== hum-1, Heavy chain, Unconventional Myosin in Caenorhabditis elegans ==

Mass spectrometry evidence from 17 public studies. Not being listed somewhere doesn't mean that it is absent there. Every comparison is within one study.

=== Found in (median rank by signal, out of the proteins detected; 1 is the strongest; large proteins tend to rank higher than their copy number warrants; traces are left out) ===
young adult — rank 1200 of 5200 (2 studies, 340 to 2200)
larva — rank 1600 of 3300 (1 study)
whole organism — rank 1900 of 4500 (5 studies, 940 to 2600)
whole animal — rank 3100 of 5500 (2 studies, 2900 to 3400)

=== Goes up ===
whole L1 larvae of Caenorhabditis elegans lin-52(n771) mutants | UV-B (60 mJ/cm2, 6 h) vs mock treatment | 1.5× (n=5)
whole daf-2(e1370) mutant Caenorhabditis elegans larvae | L3 larvae (exiting dauer) vs dauer larvae | 4.1× (n=3)
insoluble protein aggregates from Caenorhabditis elegans | day 6 vs day 0, wild type | 2.7× (n=3)

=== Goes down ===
insoluble fraction of lysate from non-synchronized hsp-17 deletion Caenorhabditis elegans heated at 37 °C | added Sip1 vs no added chaperone | 1.7× (n=4)
whole adult Caenorhabditis elegans worms fed E. coli HT115 | adult day 12 vs adult day 2, both control RNAi | 1.7× (n=5)

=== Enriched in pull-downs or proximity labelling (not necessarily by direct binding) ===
immunoprecipitates from wild-type Caenorhabditis elegans at day 5 of adulthood | anti-Lys48-linked polyubiquitin IP vs anti-FLAG control IP | quantified only in K48 polyUb IP (n=3)
streptavidin pull-downs from L4-stage Caenorhabditis elegans worms grown on OP50 with biotin at 25 C | MSTR-1::TurboID pull-down vs wild-type N2 (no TurboID) | quantified only in MSTR-1 TurboID (n=3)
streptavidin pull-downs of biotinylated proteins from whole Caenorhabditis elegans animals | DAF-16::TurboID pull-down vs control line pull-down, wild-type background | 29× (n=3)